# Ebp – Ejaculatory bulb-specific protein 1, Drosophila melanogaster [Q9U6L5]

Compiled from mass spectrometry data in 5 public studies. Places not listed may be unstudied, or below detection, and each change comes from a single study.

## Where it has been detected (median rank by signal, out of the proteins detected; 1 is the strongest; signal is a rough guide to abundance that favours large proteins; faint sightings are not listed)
- female reproductive tract; no. 42 of 1700 (1 study)
- whole body; no. 270 of 4300 (2 studies, 19 to 520)
- head; no. 1100 of 5300 (1 study)
- testis; no. 3800 of 5700 (1 study)